Human nuclear-extract proteins captured by a G-allele AMANZI lncRNA bait versus a control RNA

AMANZI is a long non-coding RNA located within the chromatin domain shared by IL1B and IL37, and it promotes IL37 transcription to temper IL1B-driven inflammation. The common variant rs16944 lies within AMANZI. A biotinylated AMANZI RNA fragment carrying the G allele was used to capture proteins from nuclear extract of cultured human cells, alongside a matched sense-strand control RNA.

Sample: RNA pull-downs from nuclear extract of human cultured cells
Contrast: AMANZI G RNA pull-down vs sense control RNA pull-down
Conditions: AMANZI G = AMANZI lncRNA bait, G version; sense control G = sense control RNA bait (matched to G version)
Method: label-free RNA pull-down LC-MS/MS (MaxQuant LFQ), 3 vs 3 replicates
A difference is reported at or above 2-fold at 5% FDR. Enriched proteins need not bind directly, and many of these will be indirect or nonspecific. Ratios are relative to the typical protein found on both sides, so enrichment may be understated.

Of 1558 proteins compared, 223 were enriched.

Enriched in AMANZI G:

| symbol | description | fold change | same direction in |
| --- | --- | --- | --- |
| PTBP3 | Polypyrimidine tract-binding protein 3 | 680-fold | 3/3 |
| PTBP1 | Polypyrimidine tract-binding protein 1 | 560-fold | 3/3 |
| LRPPRC | Leucine-rich PPR motif-containing protein, mitochondrial | 470-fold | 3/3 |
| FUBP3 | Far upstream element-binding protein 3 | 84-fold | 3/3 |
| MBNL1 | Muscleblind-like protein 1 | 66-fold | 3/3 |
| SREK1 | Splicing regulatory glutamine/lysine-rich protein 1 | 63-fold | 3/3 |
| B3KRJ9 | Splicing regulatory glutamine/lysine-rich protein 1 | 42-fold | 3/3 |
| TIAL1 | Nucleolysin TIAR | 29-fold | 3/3 |
| MATR3 | Matrin-3 | 28-fold | 3/3 |
| SRSF11 | Serine/arginine-rich splicing factor 11 | 28-fold | 3/3 |
| PUF60 | Poly(U)-binding-splicing factor PUF60 | 27-fold | 3/3 |
| KHSRP | Far upstream element-binding protein 2 | 25-fold | 3/3 |
| PDCD11 | Protein RRP5 homolog | 15-fold | 3/3 |
| STAU2 | Double-stranded RNA-binding protein Staufen homolog 2 | 15-fold | 3/3 |
| STAU1 | Double-stranded RNA-binding protein Staufen homolog 1 | 10-fold | 3/3 |
| SUGP2 | SURP and G-patch domain-containing protein 2 | 10-fold | 3/3 |
| PCBP2 | Poly(rC) binding protein 2 | 9.5-fold | 3/3 |
| TAF1/TAF1L | Transcription initiation factor TFIID subunit 1 | 9.5-fold | 3/3 |
| TAF7 | Transcription initiation factor TFIID subunit 7 | 9.4-fold | 3/3 |
| TAF4 | Transcription initiation factor TFIID subunit 4 | 8.4-fold | 3/3 |
| PCBP1 | Poly(rC)-binding protein 1 | 8.3-fold | 3/3 |
| TAF6 | Transcription initiation factor TFIID subunit 6 | 8.2-fold | 3/3 |
| TAF5 | Transcription initiation factor TFIID subunit 5 | 7.9-fold | 3/3 |
| ELAVL1 | ELAV-like protein 1 | 7.9-fold | 3/3 |
| TAF8 | Transcription initiation factor TFIID subunit 8 | 6.8-fold | 3/3 |
| KNL1 | Outer kinetochore KNL1 complex subunit KNL1 | 6.6-fold | 3/3 |
| RPL22 | Large ribosomal subunit protein eL22 | 6.6-fold | 3/3 |
| TAF2 | Transcription initiation factor TFIID subunit 2 | 6.2-fold | 3/3 |
| MYEF2 | Myelin expression factor 2 | 6.1-fold | 3/3 |
| FHL2 | Four and a half LIM domains protein 2 | 6-fold | 3/3 |
| CPSF7 | Cleavage and polyadenylation specificity factor subunit 7 | 5.9-fold | 3/3 |
| NSUN2 | RNA cytosine C(5)-methyltransferase NSUN2 | 5.4-fold | 3/3 |
| UTP14A | U3 small nucleolar RNA-associated protein 14 homolog A | 5.1-fold | 3/3 |
| ARL6IP4 | ADP-ribosylation factor-like protein 6-interacting protein 4 | 5-fold | 3/3 |
| PML | Protein PML | 4.9-fold | 3/3 |
| MRM1 | rRNA methyltransferase 1, mitochondrial | 4.8-fold | 3/3 |
| SSB | Lupus La protein | 4.7-fold | 3/3 |
| TAF10 | Transcription initiation factor TFIID subunit 10 | 4.3-fold | 3/3 |
| RSL1D1 | Ribosomal L1 domain-containing protein 1 | 4-fold | 3/3 |
| RBM4 | RNA-binding protein 4 | 4-fold | 3/3 |
| RBM39 | RNA-binding protein 39 | 4-fold | 3/3 |
| PC | Pyruvate carboxylase, mitochondrial | 3.9-fold | 3/3 |
| TAF9 | Transcription initiation factor TFIID subunit 9 | 3.8-fold | 3/3 |
| DBT | Lipoamide acyltransferase component of branched-chain alpha-keto acid dehydrogenase complex, mitochondrial | 3.6-fold | 3/3 |
| NSUN5 | 28S rRNA (cytosine-C(5))-methyltransferase | 3.6-fold | 3/3 |
| EIF2B1 | Translation initiation factor eIF2B subunit alpha | 3.6-fold | 3/3 |
| CHD9 | Chromodomain-helicase-DNA-binding protein 9 | 3.5-fold | 3/3 |
| WASF2 | Actin-binding protein WASF2 | 3.4-fold | 3/3 |
| BDH1 | D-beta-hydroxybutyrate dehydrogenase, mitochondrial | 3.4-fold | 3/3 |
| TBP/TBPL2 | TATA-box-binding protein | 3.3-fold | 3/3 |
| TIMM13 | Mitochondrial import inner membrane translocase subunit Tim13 | 3.3-fold | 3/3 |
| U2AF1 | Splicing factor U2AF 35 kDa subunit | 3.2-fold | 3/3 |
| UQCRC2 | Cytochrome b-c1 complex subunit 2, mitochondrial | 3.2-fold | 3/3 |
| ABI1 | Abl interactor 1 | 3.2-fold | 3/3 |
| JUND | Transcription factor JunD | 3.2-fold | 3/3 |
| DIMT1 | Dimethyladenosine transferase | 3.1-fold | 3/3 |
| MCCC2 | Methylcrotonoyl-CoA carboxylase beta chain, mitochondrial | 3.1-fold | 3/3 |
| ACACB | Acetyl-CoA carboxylase 2 | 3.1-fold | 3/3 |
| TAF9B | Transcription initiation factor TFIID subunit 9B | 3-fold | 3/3 |
| ATF7 | Cyclic AMP-dependent transcription factor ATF-7 | 3-fold | 3/3 |
| PCCA | Propionyl-CoA carboxylase alpha chain, mitochondrial | 3-fold | 3/3 |
| HEATR3 | HEAT repeat-containing protein 3 | 3-fold | 3/3 |
| U2AF2 | Splicing factor U2AF 65 kDa subunit | 3-fold | 3/3 |
| TRMT6 | tRNA (adenine(58)-N(1))-methyltransferase non-catalytic subunit TRM6 | 3-fold | 3/3 |
| PCCB | Propionyl-CoA carboxylase beta chain, mitochondrial | 3-fold | 3/3 |
| MCCC1 | Methylcrotonoyl-CoA carboxylase subunit alpha, mitochondrial | 2.9-fold | 3/3 |
| REXO4 | RNA exonuclease 4 | 2.9-fold | 3/3 |
| TOE1 | Target of EGR1 protein 1 | 2.9-fold | 3/3 |
| ZRANB2 | Zinc finger Ran-binding domain-containing protein 2 | 2.9-fold | 3/3 |
| EBF3 | Transcription factor COE3 | 2.9-fold | 3/3 |
| IGF2BP2 | Insulin-like growth factor 2 mRNA-binding protein 2 | 2.8-fold | 3/3 |
| TAF1D | TATA box-binding protein-associated factor RNA polymerase I subunit D | 2.8-fold | 3/3 |
| SUB1 | Activated RNA polymerase II transcriptional coactivator p15 | 2.8-fold | 3/3 |
| CIRBP | Cold-inducible RNA-binding protein | 2.8-fold | 3/3 |
| ACACA | Acetyl-CoA carboxylase 1 | 2.8-fold | 3/3 |
| CYFIP1 | Cytoplasmic FMR1-interacting protein 1 | 2.8-fold | 3/3 |
| MMTAG2 | Multiple myeloma tumor-associated protein 2 | 2.8-fold | 3/3 |
| FASTKD1 | FAST kinase domain-containing protein 1, mitochondrial | 2.8-fold | 3/3 |
| PARK7 | Parkinson disease protein 7 | 2.7-fold | 3/3 |
| RSBN1 | Lysine-specific demethylase 9 | 2.7-fold | 3/3 |
| ZBTB34 | Zinc finger and BTB domain-containing protein 34 | 2.7-fold | 3/3 |
| TAF12 | Transcription initiation factor TFIID subunit 12 | 2.7-fold | 3/3 |
| SLC2A1 | Solute carrier family 2, facilitated glucose transporter member 1 | 2.7-fold | 2/2 |
| ATF2 | Cyclic AMP-dependent transcription factor ATF-2 | 2.7-fold | 3/3 |
| MRPL44 | Large ribosomal subunit protein mL44 | 2.7-fold | 3/3 |
| BMS1 | Ribosome biogenesis protein BMS1 homolog | 2.7-fold | 3/3 |
| MRPL58 | Large ribosomal subunit protein mL62 | 2.6-fold | 3/3 |
| GNL3 | Guanine nucleotide-binding protein-like 3 | 2.6-fold | 3/3 |
| HNRNPM | Heterogeneous nuclear ribonucleoprotein M | 2.6-fold | 3/3 |
| MRPL43 | Large ribosomal subunit protein mL43 | 2.6-fold | 3/3 |
| MRPL13 | Large ribosomal subunit protein uL13m | 2.6-fold | 3/3 |
| TMT1B | Thiol S-methyltransferase TMT1B | 2.6-fold | 3/3 |
| MRPL11 | Large ribosomal subunit protein uL11m | 2.6-fold | 3/3 |
| RSBN1L | Lysine-specific demethylase RSBN1L | 2.6-fold | 3/3 |
| SRP9 | Signal recognition particle 9 kDa protein | 2.5-fold | 3/3 |
| PUS1 | Pseudouridylate synthase 1 homolog | 2.5-fold | 3/3 |
| MRPL20 | Large ribosomal subunit protein bL20m | 2.5-fold | 3/3 |
| NCKAP1L | Nck-associated protein 1-like | 2.5-fold | 3/3 |
| EEIG2 | EEIG family member 2 | 2.5-fold | 3/3 |
| CRAMP1 | Protein cramped-like | 2.4-fold | 3/3 |
| RP9 | Retinitis pigmentosa 9 protein | 2.4-fold | 3/3 |
| DNAJC10 | DnaJ homolog subfamily C member 10 | 2.4-fold | 3/3 |
| ZBTB5 | Zinc finger and BTB domain-containing protein 5 | 2.4-fold | 3/3 |
| NOP14 | Nucleolar protein 14 | 2.4-fold | 3/3 |
| TAF1A | TATA box-binding protein-associated factor RNA polymerase I subunit A | 2.4-fold | 3/3 |
| TUBB | Tubulin beta chain | 2.4-fold | 3/3 |
| ZNF652 | Zinc finger protein 652 | 2.3-fold | 3/3 |
| CENPU | Centromere protein U | 2.3-fold | 3/3 |
| NOP58 | Nucleolar protein 58 | 2.3-fold | 3/3 |
| MRPL1 | Large ribosomal subunit protein uL1m | 2.3-fold | 3/3 |
| TAF1C | TATA box-binding protein-associated factor RNA polymerase I subunit C | 2.3-fold | 3/3 |
| IDH2 | Isocitrate dehydrogenase [NADP], mitochondrial | 2.3-fold | 3/3 |
| EEF1A1/EEF1A1P5 | Elongation factor 1-alpha 1 | 2.3-fold | 3/3 |
| RRP1B | Ribosomal RNA processing protein 1 homolog B | 2.3-fold | 3/3 |
| MRPL15 | Large ribosomal subunit protein uL15m | 2.3-fold | 3/3 |
| ILF3 | Interleukin enhancer-binding factor 3 | 2.2-fold | 3/3 |
| CAPZA1 | F-actin-capping protein subunit alpha-1 | 2.2-fold | 3/3 |
| ZNF362 | Zinc finger protein 362 | 2.2-fold | 3/3 |
| NOL6 | Nucleolar protein 6 | 2.2-fold | 3/3 |
| DHX36 | ATP-dependent DNA/RNA helicase DHX36 | 2.2-fold | 3/3 |
| SRP14 | Signal recognition particle 14 kDa protein | 2.2-fold | 3/3 |
| ZBTB47 | Zinc finger and BTB domain-containing protein 47 | 2.2-fold | 3/3 |
| NHP2 | H/ACA ribonucleoprotein complex subunit 2 | 2.2-fold | 3/3 |
| RCL1 | RNA 3'-terminal phosphate cyclase-like protein | 2.1-fold | 3/3 |
| MRPL49 | Large ribosomal subunit protein mL49 | 2.1-fold | 3/3 |
| DHX9 | ATP-dependent RNA helicase A | 2.1-fold | 3/3 |
| MRPL4 | Large ribosomal subunit protein uL4m | 2.1-fold | 3/3 |
| CBFB | Core-binding factor subunit beta | 2.1-fold | 3/3 |
| FAM76B | Protein FAM76B | 2.1-fold | 3/3 |
| DDX60L | RNA helicase | 2.1-fold | 3/3 |
| RPL27 | Large ribosomal subunit protein eL27 | 2.1-fold | 3/3 |
| SLC25A22 | Mitochondrial glutamate carrier 1 | 2.1-fold | 3/3 |
| FOXP1 | Forkhead box protein P1 | 2.1-fold | 3/3 |
| ZCCHC17 | Zinc finger CCHC domain-containing protein 17 | 2.1-fold | 3/3 |
| RRP7A | Ribosomal RNA-processing protein 7 homolog A | 2.1-fold | 3/3 |
| METTL16 | RNA N(6)-adenosine-methyltransferase METTL16 | 2.1-fold | 3/3 |
| RBFOX2 | RNA binding protein fox-1 homolog 2 | 2.1-fold | 3/3 |
| NOP10 | H/ACA ribonucleoprotein complex subunit 3 | 2.1-fold | 3/3 |
| DKC1 | H/ACA ribonucleoprotein complex subunit DKC1 | 2.1-fold | 3/3 |
| RRP1 | Ribosomal RNA processing protein 1 homolog A | 2.1-fold | 3/3 |
| ZNF384 | Zinc finger protein 384 | 2-fold | 3/3 |
| HSPB1 | Heat shock protein beta-1 | 2-fold | 3/3 |
| SON | Protein SON | 2-fold | 3/3 |
| TUBA1B | Tubulin alpha-1B chain | 2-fold | 3/3 |
| TAF1B | TATA box-binding protein-associated factor RNA polymerase I subunit B | 2-fold | 3/3 |
| TUBA1C | Tubulin alpha-1C chain | 2-fold | 3/3 |
| TBRG1 | Transforming growth factor beta regulator 1 | 2-fold | 3/3 |
| MZT2A/MZT2B | Mitotic-spindle organizing protein 2A | 2-fold | 2/2 |
| DDX56 | Probable ATP-dependent RNA helicase DDX56 | 2-fold | 3/3 |
| TSPYL5 | Testis-specific Y-encoded-like protein 5 | 2-fold | 3/3 |
| VDAC2 | Non-selective voltage-gated ion channel VDAC2 | 2-fold | 3/3 |
| GPATCH8 | G patch domain-containing protein 8 | 2-fold | 3/3 |
| DHX37 | Probable ATP-dependent RNA helicase DHX37 | 2-fold | 3/3 |

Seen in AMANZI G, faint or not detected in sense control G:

| symbol | name | replicates detected |
| --- | --- | --- |
| CELF2 | CUGBP Elav-like family member 2 | 3/3 |
| CELF1 | CUGBP Elav-like family member 1 | 3/3 |
| B4E0X8 | Far upstream element-binding protein 1 | 3/3 |
| HARS2 | Histidine--tRNA ligase, mitochondrial | 3/3 |
| B4DRS1 | Matrin-3 | 3/3 |
| ZNF701/ZNF816 | Zinc finger protein 701 | 3/3 |
| PTBP2 | Polypyrimidine tract-binding protein 2 | 3/3 |
| LRRC8C | Volume-regulated anion channel subunit LRRC8C | 3/3 |
| TSR1 | Pre-rRNA-processing protein TSR1 homolog | 3/3 |
| BYSL | Bystin | 3/3 |
| AGO2 | Protein argonaute-2 | 3/3 |
| RRP9 | U3 small nucleolar RNA-interacting protein 2 | 3/3 |
| PTRH1 | Peptidyl-tRNA hydrolase | 3/3 |
| MRPL21 | Large ribosomal subunit protein bL21m | 3/3 |
| PIP5K1C | Phosphatidylinositol 4-phosphate 5-kinase type-1 gamma | 3/3 |
| A2NX49 | Acetyl-CoA carboxylase 1 | 3/3 |
| PTCD2 | Pentatricopeptide repeat-containing protein 2, mitochondrial | 3/3 |
| SLC4A1AP | Kanadaptin | 3/3 |
| KARS1 | Lysine--tRNA ligase | 3/3 |
| ZNF655 | Zinc finger protein 655 | 3/3 |
| TUBA4A | Tubulin alpha-4A chain | 3/3 |
| TUFM | Elongation factor Tu, mitochondrial | 3/3 |
| CREB1 | Cyclic AMP-responsive element-binding protein 1 | 3/3 |
| TRIM56 | E3 ubiquitin-protein ligase TRIM56 | 3/3 |
| PHGDH | D-3-phosphoglycerate dehydrogenase | 3/3 |
| SP110 | Sp110 nuclear body protein | 3/3 |
| TIMM23/TIMM23B | Mitochondrial import inner membrane translocase subunit Tim23 | 3/3 |
| NEIL1 | Endonuclease 8-like 1 | 3/3 |
| SFN | 14-3-3 protein sigma | 3/3 |
| EPB41 | Protein 4.1 | 3/3 |
| WDR46 | WD repeat-containing protein 46 | 3/3 |
| OBSL1 | Obscurin-like protein 1 | 3/3 |
| EPRS1 | Bifunctional glutamate/proline--tRNA ligase | 3/3 |
| GLUD1/GLUD2 | Glutamate dehydrogenase 1, mitochondrial | 3/3 |
| ATP5PD | ATP synthase peripheral stalk subunit d, mitochondrial | 3/3 |
| MED17 | Mediator of RNA polymerase II transcription subunit 17 | 3/3 |
| FOSL2 | Fos-related antigen 2 | 3/3 |
| UBAP2L | Ubiquitin-associated protein 2-like | 3/3 |
| ZSCAN21 | Zinc finger and SCAN domain-containing protein 21 | 3/3 |
| DLST | Dihydrolipoyllysine-residue succinyltransferase component of 2-oxoglutarate dehydrogenase complex, mitochondrial | 3/3 |
| LIAT1 | Protein LIAT1 | 3/3 |
| ZNF593 | Zinc finger protein 593 | 3/3 |
| ATP1A1 | Sodium/potassium-transporting ATPase subunit alpha-1 | 3/3 |
| RARS1 | Arginine--tRNA ligase, cytoplasmic | 3/3 |
| PNO1 | RNA-binding protein PNO1 | 3/3 |
| BICRAL | BRD4-interacting chromatin-remodeling complex-associated protein-like | 3/3 |
| SLC27A3 | Long-chain fatty acid transport protein 3 | 3/3 |
| VDAC3 | Non-selective voltage-gated ion channel VDAC3 | 3/3 |
| MED15 | Mediator of RNA polymerase II transcription subunit 15 | 3/3 |
| ABT1 | Activator of basal transcription 1 | 3/3 |
| EPB41L2 | Band 4.1-like protein 2 | 3/3 |
| TOR2A | Torsin-2A | 3/3 |
| QKI | KH domain-containing RNA-binding protein QKI | 3/3 |
| FOXJ3 | Forkhead box protein J3 | 3/3 |
| CENATAC | Centrosomal AT-AC splicing factor | 3/3 |
| ITGB2 | Integrin beta-2 | 3/3 |
| YY2 | Transcription factor YY2 | 3/3 |
| LSM11 | U7 snRNA-associated Sm-like protein LSm11 | 3/3 |
| ABITRAM | Protein Abitram | 3/3 |
| DOCK8 | Dedicator of cytokinesis protein 8 | 3/3 |
| COQ8B | Atypical kinase COQ8B, mitochondrial | 3/3 |
| TARS2 | Threonine--tRNA ligase, mitochondrial | 3/3 |
| SPATS2 | Spermatogenesis-associated serine-rich protein 2 | 3/3 |
| SATB1 | DNA-binding protein SATB1 | 3/3 |
| RARS2 | Probable arginine--tRNA ligase, mitochondrial | 3/3 |
| RFX3 | Transcription factor RFX3 | 3/3 |
| NDUFA10 | NADH dehydrogenase [ubiquinone] 1 alpha subcomplex subunit 10, mitochondrial | 3/3 |
| DHRS9 | Dehydrogenase/reductase SDR family member 9 | 3/3 |
| MCM7 | DNA replication licensing factor MCM7 | 3/3 |
| RUNX2 | Runt-related transcription factor 2 | 3/3 |

Besides the polypyrimidine tract binders PTBP3, PTBP1 and PTBP2 and a group of splicing regulators, this bait enriches many subunits of the general transcription factor TFIID: TAF1, TAF2, TAF4, TAF5, TAF6, TAF7 and TAF8. Nucleolar ribosome-biogenesis factors such as TSR1, BYSL, RRP9 and WDR46 are detected only with the bait. The mitochondrial RNA-binding protein LRPPRC is among the top hits, indicating some mitochondrial carry-over into the nuclear extract.